**Sus scrofa DSTYK, Dual serine/threonine and tyrosine protein kinase**

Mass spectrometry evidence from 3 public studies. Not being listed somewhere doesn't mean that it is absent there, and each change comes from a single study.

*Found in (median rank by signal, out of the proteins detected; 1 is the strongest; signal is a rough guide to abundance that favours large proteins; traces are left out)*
cerebral cortex	rank 2100 of 4600 (1 study)
pituitary gland	rank 3800 of 6400 (1 study)
pancreatic ductal organoids	rank 5700 of 8300 (1 study)